## Hordeum vulgare A0A287WLW1 Uncharacterized protein

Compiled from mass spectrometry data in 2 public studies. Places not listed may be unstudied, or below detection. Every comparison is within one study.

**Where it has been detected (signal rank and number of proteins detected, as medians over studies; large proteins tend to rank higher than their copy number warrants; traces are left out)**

* root tip; rank 1100 of 3900 (1 study)
* shoot; rank 1200 of 1800 (1 study)

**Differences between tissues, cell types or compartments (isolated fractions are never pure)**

* shoot vs root, untreated, in Hordeum vulgare: 2.3× higher (n=3)